## Rrbp1 – Ribosome-binding protein 1, Mus musculus (entries 1 to 296 of 592)

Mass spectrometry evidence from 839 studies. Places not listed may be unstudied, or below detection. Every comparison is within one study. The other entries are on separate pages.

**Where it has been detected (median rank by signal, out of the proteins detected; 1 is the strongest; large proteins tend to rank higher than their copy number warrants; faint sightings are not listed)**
• colon epithelium (Mus musculus with Citrobacter rodentium) — no. 7 of 6300 (1 study)
• KP-1 cells — no. 7 of 3600 (1 study)
• sublingual gland — no. 10 of 3900 (1 study)
• submandibular gland — no. 11 of 3900 (1 study)
• B16-F10 cells — no. 16 of 7400 (1 study)
• cardiac endothelial cells — no. 10 of 2100 (1 study)
• KPK cells — no. 16 of 3700 (1 study)
• spinal cord stem cell cultures — no. 21 of 4900 (1 study)
• colon epithelial cells — no. 21 of 4700 (5 studies, 8 to 380)
• E0771 cells — no. 29 of 6000 (1 study)
• forebrain — no. 34 of 7600 (1 study)
• MH22a cells — no. 35 of 6300 (1 study)
• spinal cord neural stem cells — no. 35 of 5400 (1 study)
• LLC cells — no. 42 of 5500 (1 study)
• liver sinusoidal endothelial cells — no. 46 of 6500 (1 study)
• alveolar type 2 cells — no. 38 of 3700 (1 study)
• B16 cells — no. 58 of 5600 (1 study)
• skin fibroblasts — no. 61 of 5400 (1 study)
• pulmonary artery smooth muscle cells — no. 42 of 2200 (1 study)
• dorsal root ganglion macrophages — no. 39 of 1900 (1 study)
• lung fibroblasts — no. 84 of 7100 (1 study)
• embryo head — no. 88 of 7400 (1 study)
• colon secretory progenitor cells — no. 37 of 1100 (1 study)
• Hoxb8-FL cells — no. 60 of 2600 (1 study)
• gastric epithelial cells — no. 78 of 4400 (1 study)
• colon absorptive progenitor cells — no. 52 of 1600 (1 study)
• pancreas — no. 56 of 1800 (6 studies, 4 to 140)
• ML-1 cells — no. 110 of 7000 (1 study)
• peritoneal exudate cells — no. 92 of 4700 (1 study)
• colon enterocytes — no. 53 of 1500 (1 study)
• intestinal villus — no. 44 of 1000 (1 study)
• lymph node T cells — no. 120 of 7000 (1 study)
• diaphragm — no. 110 of 6100 (1 study)
• proximal colon — no. 110 of 5900 (1 study)
• fibroblasts — no. 120 of 6400 (2 studies, 43 to 190)
• colonic mucus — no. 64 of 1500 (1 study)
• blood basophils — no. 100 of 3700 (1 study)
• lacrimal gland — no. 64 of 1500 (1 study)
• liver endothelial cells — no. 110 of 4100 (1 study)
• distal colon — no. 130 of 6000 (1 study)
• pericytes — no. 120 of 5000 (1 study)
• intestinal crypt (Paneth cell-enriched) — no. 56 of 1000 (1 study)
• periodontal ligament — no. 41 of 500 (1 study)
• abscess interface (Mus musculus with Staphylococcus aureus) — no. 87 of 2200 (1 study)
• mammary xenograft tumor (Homo sapiens with Mus musculus) — no. 170 of 8100 (1 study)
• kidney abscess (Mus musculus with Staphylococcus aureus) — no. 87 of 2100 (1 study)
• lung tumor-derived cells — no. 84 of 1800 (1 study)
• B cells — no. 150 of 6000 (3 studies, 59 to 920)
• TtT/GF cells — no. 88 of 2000 (1 study)
• glomerular endothelial cells — no. 130 of 4000 (1 study)
• osteoclasts — no. 120 of 3400 (1 study)
• colon crypt stem cells — no. 85 of 1600 (1 study)
• cecal submucosal edema — no. 100 of 2100 (1 study)
• NIH-3T3 cells — no. 160 of 4600 (8 studies, middle half 150 to 250)
• induced regulatory T cells — no. 140 of 3800 (1 study)
• Paneth cells (Mus musculus with Salmonella enterica) — no. 160 of 4600 (1 study)
• intestinal organoids — no. 170 of 4600 (3 studies, 160 to 900)
• bone marrow monocytes — no. 160 of 4100 (1 study)
• MutuDC cells — no. 200 of 6400 (1 study)
• Paneth cells — no. 180 of 4600 (1 study)
• intestinal smooth muscle — no. 81 of 960 (1 study)
• lymph node fibroblastic reticular cells — no. 140 of 2800 (1 study)
• monocytic MDSCs — no. 120 of 1900 (1 study)
• hepatocytes — no. 190 of 5300 (4 studies, 36 to 440)
• blood progenitor cells — no. 260 of 8300 (1 study)
• aortic arch — no. 130 of 1900 (2 studies, 66 to 190)
• colon — no. 180 of 3300 (12 studies, middle half 120 to 280)
• ovary — no. 260 of 6900 (2 studies, 31 to 480)
• calvarial osteoblasts — no. 220 of 4800 (1 study)
• bone marrow-derived dendritic cells (Mus musculus with Murine coronavirus) — no. 160 of 2600 (1 study)
• small intestine epithelium — no. 200 of 4200 (2 studies, 160 to 240)
• tenocytes — no. 250 of 6200 (1 study)
• cecum — no. 210 of 4200 (1 study)
• lung tumor — no. 230 of 5000 (2 studies, 100 to 350)
• AML cells — no. 250 of 5600 (1 study)
• podocytes — no. 240 of 5500 (2 studies, 160 to 320)
• bone marrow inflammatory monocytes — no. 270 of 6700 (1 study)
• peritoneal mast cells — no. 230 of 4700 (1 study)
• pancreatic islets — no. 250 of 5500 (7 studies, 27 to 630)
• cortical astrocytes — no. 210 of 3900 (2 studies, 62 to 360)
• lineage-negative bone marrow cells — no. 220 of 4000 (1 study)
• embryo — no. 260 of 5700 (1 study)
• 3T3-L1 adipocytes — no. 190 of 3000 (1 study)
• N9 microglia — no. 280 of 6300 (1 study)
• preosteoclasts — no. 260 of 5600 (1 study)
• J774A.1 cells — no. 280 of 5900 (1 study)
• immortalized macrophages — no. 220 of 3400 (2 studies, 190 to 240)
• intestinal crypts — no. 230 of 3800 (2 studies, 190 to 270)
• spermatogonia — no. 290 of 5900 (2 studies, 220 to 360)
• back skin — no. 230 of 3600 (1 study)
• Y1 cells — no. 230 of 3400 (1 study)
• tendon — no. 190 of 2300 (3 studies, 84 to 540)
• ileum — no. 160 of 1600 (3 studies, 120 to 180)
• hepatoma cells — no. 380 of 8600 (1 study)
• hepatocellular carcinoma tumor — no. 140 of 1100 (1 study)
• liver — no. 270 of 4300 (100 studies, middle half 75 to 450)
• NSC-34 cells — no. 330 of 6300 (1 study)
• forepaw — no. 240 of 3500 (1 study)
• small intestine — no. 300 of 5200 (3 studies, 300 to 520)
• epididymal white adipose tissue — no. 290 of 4800 (5 studies, 98 to 1400)
• alveolar macrophages — no. 270 of 4000 (1 study)
• microglia — no. 320 of 5600 (10 studies, middle half 280 to 390)
• large intestine — no. 370 of 7300 (1 study)
• intestine — no. 350 of 6000 (4 studies, 7 to 590)
• muscle satellite cells — no. 240 of 2700 (1 study)
• embryonic fibroblasts — no. 320 of 4800 (26 studies, middle half 190 to 460)
• ileum (Mus musculus with Schistosoma mansoni) — no. 150 of 1100 (1 study)
• thalamus — no. 440 of 8800 (1 study)
• spinal cord macrophages — no. 430 of 8400 (1 study)
• bone marrow-derived macrophages — no. 280 of 3600 (13 studies, middle half 120 to 680)
• Th2 cells — no. 410 of 7200 (2 studies, 290 to 520)
• cortical GFP-negative cells — no. 300 of 3900 (2 studies, 260 to 340)
• humerus — no. 76 of 240 (1 study)
• cardiac outflow tract — no. 390 of 6200 (1 study)
• macrophages — no. 360 of 5500 (2 studies, 280 to 450)
• CLU177 cells — no. 320 of 4100 (1 study)
• mesangial cells — no. 310 of 3500 (1 study)
• glomeruli — no. 520 of 9700 (1 study)
• cortical projection neurons — no. 200 of 1400 (1 study)
• EpH4 cells — no. 230 of 1800 (1 study)
• superior mesenteric artery — no. 270 of 2400 (1 study)
• cancer-associated fibroblasts — no. 410 of 5500 (1 study)
• RIL-175 cells — no. 240 of 1900 (1 study)
• tail tendon — no. 270 of 2300 (1 study)
• kidney medullary cells — no. 370 of 4200 (1 study)
• intestinal epithelial cells — no. 480 of 7300 (1 study)
• lung adenocarcinoma cells — no. 430 of 5500 (1 study)
• BV-2 cells — no. 450 of 6000 (5 studies, 320 to 1200)
• stomach — no. 510 of 7700 (3 studies, 420 to 540)
• T cells — no. 460 of 6100 (3 studies, 220 to 1300)
• cultured hippocampal neurons — no. 390 of 4400 (1 study)
• J774A.1 macrophages — no. 59 of 98 (1 study)
• head — no. 450 of 5800 (1 study)
• primary hepatocytes — no. 420 of 4900 (2 studies, 310 to 530)
• posterior presomitic mesoderm — no. 520 of 7400 (1 study)
• RAW264.7 cells — no. 420 of 4900 (5 studies, 55 to 740)
• pancreatic epithelial cells — no. 440 of 5400 (1 study)
• NCU10K cells — no. 360 of 3600 (1 study)
• bone marrow-derived dendritic cells — no. 330 of 2900 (2 studies, 100 to 550)
• colon (Mus musculus with Citrobacter rodentium) — no. 420 of 4700 (1 study)
• spermatocytes — no. 510 of 7000 (1 study)
• trachea — no. 220 of 1300 (1 study)
• RAW264.7 cells (Mus musculus with Streptococcus suis) — no. 330 of 2800 (1 study)
• C2C12 cells — no. 490 of 6100 (2 studies, 450 to 540)
• cultured microglia — no. 540 of 7000 (1 study)
• anterior presomitic mesoderm — no. 560 of 7500 (1 study)
• visceral adipose tissue — no. 510 of 6300 (2 studies, 430 to 600)
• mast cells — no. 530 of 6600 (1 study)
• colon tuft cells — no. 190 of 830 (1 study)
• spleen — no. 530 of 6300 (12 studies, middle half 190 to 1100)
• lung — no. 480 of 5000 (21 studies, middle half 290 to 710)
• cortical thymic epithelial cells — no. 370 of 2900 (1 study)
• cochlea — no. 250 of 1300 (1 study)
• Hoxb8-derived macrophages — no. 460 of 4300 (1 study)
• activated CD4+ T cells — no. 480 of 4600 (2 studies, 360 to 600)
• Renca cells — no. 220 of 920 (1 study)
• MC3T3 cells — no. 160 of 480 (1 study)
• jejunum — no. 490 of 4500 (4 studies, 16 to 1700)
• primary myoblasts — no. 520 of 5000 (2 studies, 81 to 970)
• Pfa1 cells — no. 480 of 4100 (1 study)
• paw skin — no. 630 of 6900 (2 studies, 620 to 630)
• bone marrow-derived macrophages (Mus musculus with Mycobacterium avium) — no. 350 of 2100 (1 study)
• cytotoxic T cells — no. 620 of 6600 (5 studies, 430 to 720)
• spleen B cells — no. 580 of 5900 (2 studies, 570 to 600)
• sciatic nerve — no. 610 of 6400 (5 studies, 230 to 1200)
• Ba/F3 cells — no. 540 of 4900 (3 studies, 380 to 1200)
• prefrontal cortex — no. 580 of 5600 (4 studies, 560 to 1100)
• BMA3.1A7 cells — no. 570 of 5500 (1 study)
• natural killer cells — no. 530 of 4600 (1 study)
• kidney glomerulus — no. 730 of 8800 (1 study)
• gonadal adipose tissue — no. 630 of 6400 (1 study)
• MEF cells — no. 560 of 5100 (1 study)
• peritoneal macrophages — no. 650 of 6800 (1 study)
• lens — no. 440 of 3100 (2 studies, 250 to 620)
• cortical neurons (Mus musculus with West Nile virus) — no. 560 of 4800 (1 study)
• somites — no. 700 of 7500 (1 study)
• thoracic aorta — no. 550 of 4400 (2 studies, 330 to 760)
• MPC3 cells — no. 420 of 2500 (1 study)
• glomerulus — no. 550 of 4200 (5 studies, 230 to 1300)
• mini-oocytes — no. 660 of 6000 (1 study)
• muscle — no. 510 of 3500 (1 study)
• dorsal root ganglion — no. 760 of 7900 (3 studies, 62 to 1000)
• subcutaneous white adipose tissue — no. 690 of 6100 (3 studies, 570 to 1200)
• lung neutrophils — no. 560 of 4000 (2 studies, 160 to 960)
• astrocytes — no. 740 of 6800 (2 studies, 360 to 1100)
• Neuro-2a cells — no. 650 of 5200 (4 studies, 200 to 1000)
• flexor digitorum brevis muscle — no. 370 of 1700 (1 study)
• bone marrow neutrophils — no. 570 of 4000 (3 studies, 240 to 1200)
• subcutaneous adipose tissue — no. 720 of 6200 (2 studies, 620 to 810)
• MIN6 cells — no. 680 of 5600 (2 studies, 190 to 1200)
• gonadal white adipocytes — no. 800 of 7600 (1 study)
• Pfa1 embryonic fibroblasts — no. 400 of 1900 (1 study)
• Hoxb8 progenitor cells — no. 640 of 4800 (1 study)
• skin — no. 480 of 2600 (4 studies, 77 to 1100)
• muscle stem cells — no. 720 of 5900 (2 studies, 590 to 840)
• immortalized bone marrow-derived macrophages — no. 640 of 4400 (5 studies, 430 to 1300)
• hematopoietic stem cells — no. 380 of 1500 (3 studies, 310 to 660)
• splenic red pulp macrophages — no. 790 of 6400 (1 study)
• circle of Willis — no. 640 of 4000 (1 study)
• cortical neurons — no. 750 of 5500 (7 studies, 44 to 2600)
• sperm — no. 660 of 4200 (3 studies, 530 to 1100)
• suprachiasmatic nucleus — no. 400 of 1500 (1 study)
• cortical cultures (Mus musculus with Human alphaherpesvirus 1) — no. 660 of 4100 (1 study)
• leukemia stem cells — no. 800 of 6100 (2 studies, 710 to 890)
• LM3 cells — no. 780 of 5800 (1 study)
• intestinal dendritic cells — no. 250 of 580 (1 study)
• heart left ventricle — no. 550 of 2900 (5 studies, 180 to 1000)
• aorta — no. 620 of 3600 (5 studies, 280 to 760)
• GT1-7 cells — no. 630 of 3700 (1 study)
• Th17 cells — no. 710 of 4600 (2 studies, 91 to 1300)
• seminal vesicle — no. 250 of 560 (1 study)
• brain endothelial cells — no. 650 of 3700 (6 studies, 340 to 1800)
• nucleus pulposus — no. 710 of 4300 (1 study)
• bone marrow — no. 730 of 4400 (4 studies, 320 to 1300)
• reprogrammed hepatocytes — no. 680 of 3800 (1 study)
• kidney — no. 750 of 4600 (27 studies, middle half 470 to 1100)
• prostate — no. 620 of 3100 (2 studies, 530 to 720)
• preCFU-E bone marrow progenitors — no. 750 of 4400 (1 study)
• testis — no. 840 of 5500 (8 studies, middle half 490 to 900)
• bEnd.3 cells — no. 840 of 5300 (2 studies, 280 to 1400)
• cardiomyocytes — no. 730 of 3900 (2 studies, 370 to 1100)
• right atrium — no. 900 of 5500 (2 studies, 350 to 1400)
• preMegE bone marrow progenitors — no. 790 of 4200 (1 study)
• kidney tubules — no. 960 of 6100 (2 studies, 770 to 1100)
• granulosa cells — no. 700 of 3200 (1 study)
• activated B cells — no. 1100 of 7800 (2 studies, 760 to 1400)
• IMG microglial cells — no. 1100 of 7700 (2 studies)
• cortical cultures — no. 640 of 2700 (2 studies, 630 to 650)
• blastocyst — no. 830 of 4300 (4 studies, 760 to 900)
• renal proximal tubule cells — no. 570 of 2000 (1 study)
• thymus — no. 1100 of 7800 (3 studies, 710 to 1600)
• neural stem cells — no. 760 of 3600 (4 studies, 65 to 1800)
• hippocampal neurons — no. 1100 of 7300 (2 studies, 930 to 1300)
• middle cerebral artery — no. 420 of 1100 (1 study)
• inhibitory forebrain neurons — no. 790 of 3800 (1 study)
• adipose tissue — no. 1000 of 6500 (1 study)
• type II pneumocytes — no. 520 of 1600 (1 study)
• left atrium — no. 950 of 5300 (2 studies, 340 to 1600)
• iKras PDAC cells — no. 940 of 5100 (1 study)
• intestinal juice — no. 250 of 360 (1 study)
• femur — no. 1000 of 6200 (1 study)
• neuroblastoma tumor — no. 1200 of 8200 (2 studies, 1100 to 1300)
• CGR8 cells — no. 1000 of 6000 (1 study)
• CT26 cells — no. 630 of 2100 (1 study)
• round spermatids — no. 1100 of 6100 (2 studies, 580 to 1600)
• lung endothelial cells — no. 420 of 900 (1 study)
• aortic root — no. 690 of 2400 (1 study)
• neural progenitor cells — no. 960 of 4600 (2 studies, 470 to 1500)
• pancreatic cancer cells — no. 1200 of 7100 (1 study)
• heart — no. 890 of 3900 (31 studies, middle half 440 to 1400)
• fetal liver HSPCs — no. 870 of 3800 (1 study)
• embryonic stem cells — no. 1000 of 4900 (26 studies, middle half 760 to 1400)
• synovial fluid — no. 650 of 2000 (1 study)
• hematopoietic progenitor cells — no. 1200 of 6600 (1 study)
• kidney cortex — no. 620 of 1700 (2 studies, 140 to 1100)
• embryonic heart ventricle — no. 340 of 500 (1 study)
• gastruloids — no. 1100 of 5000 (1 study)
• forebrain excitatory neurons — no. 1000 of 4700 (1 study)
• C2C12 myotubes — no. 920 of 3700 (4 studies, 420 to 1400)
• small mesenteric artery — no. 500 of 1100 (1 study)
• mIMCD-3 cells — no. 1100 of 5100 (2 studies, 540 to 1600)
• bone marrow pro/pre-B cells — no. 1000 of 4200 (1 study)
• liver-recruited macrophages — no. 1100 of 4600 (1 study)
• AML12 cells — no. 1000 of 4100 (3 studies, 690 to 2500)
• primary neurons — no. 1500 of 9200 (1 study)
• pancreatic ductal adenocarcinoma xenograft (Homo sapiens with Mus musculus) — no. 830 of 2800 (1 study)
• Hoxb8-derived neutrophils — no. 1000 of 3900 (1 study)
• muscle-tendon junction — no. 960 of 3400 (1 study)
• brown adipose tissue — no. 1000 of 3800 (12 studies, middle half 440 to 1300)
• hippocampal slice culture — no. 700 of 1800 (1 study)
• hippocampal CA pyramidal cell layer — no. 1000 of 3800 (1 study)
• mixed forebrain culture — no. 960 of 3300 (1 study)
• forearm bone — no. 1300 of 6400 (1 study)
• heart endothelial cells — no. 490 of 820 (1 study)
• pelvis — no. 1400 of 6100 (1 study)
• kidney (Mus musculus with Mouse kidney parvovirus) — no. 820 of 2100 (1 study)
• activated splenocytes — no. 1300 of 5000 (1 study)
• naive CD4+ T cells — no. 1100 of 3800 (3 studies, 970 to 1900)
• CD8+ T cells — no. 1500 of 6500 (14 studies, middle half 890 to 2000)
• cornea — no. 630 of 1100 (1 study)
• right ventricle — no. 1300 of 4800 (4 studies, 480 to 1800)
• blood myeloid cells — no. 1500 of 6000 (1 study)
• ventral tegmental area — no. 1100 of 3200 (1 study)
• skeletal muscle endothelial cells — no. 550 of 810 (1 study)
• marginal zone B cells — no. 1400 of 4900 (1 study)
• soleus muscle — no. 1300 of 4500 (6 studies, 580 to 2200)
• splenic marginal zone B cells — no. 1400 of 4900 (1 study)
• left ventricle — no. 1300 of 4700 (6 studies, 440 to 1900)
• pancreatic cancer organoids — no. 1400 of 5100 (1 study)
• LSK hematopoietic stem and progenitor cells — no. 780 of 1500 (1 study)
• cerebellum — no. 1500 of 5500 (9 studies, middle half 1100 to 1600)
• spinal cord — no. 1200 of 3300 (5 studies, 390 to 1500)
• CD4+ T cells — no. 1600 of 6100 (9 studies, middle half 830 to 2100)
• naive CD8+ T cells — no. 1400 of 4700 (2 studies, 980 to 1900)
• cerebral cortex — no. 1500 of 5000 (13 studies, middle half 940 to 1900)
• brainstem — no. 1500 of 5000 (2 studies, 1100 to 1800)